## Amuc_1103 Glutamyl aminopeptidase, Akkermansia muciniphila

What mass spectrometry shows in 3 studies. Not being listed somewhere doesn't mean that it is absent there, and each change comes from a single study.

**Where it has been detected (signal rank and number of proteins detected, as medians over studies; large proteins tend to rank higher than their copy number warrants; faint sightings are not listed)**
cultured cells | #730 of 1500 (1 study)

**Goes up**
feces of gnotobiotic mice colonized with Bacteroides caecimuris | added Akkermansia muciniphila vs Bacteroides caecimuris alone, in control mice | quantified only in wild type, +Akkermansia (n=6)
feces of gnotobiotic mice colonized with Bacteroides caecimuris | added Akkermansia muciniphila vs Bacteroides caecimuris alone, in Hsp60-deleted mice | quantified only in Hsp60 deletion, +Akkermansia (n=6)

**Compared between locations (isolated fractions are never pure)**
secreted fractions of Akkermansia muciniphila culture medium | extracellular vesicles vs EV-free supernatant | 6.5x lower (n=3)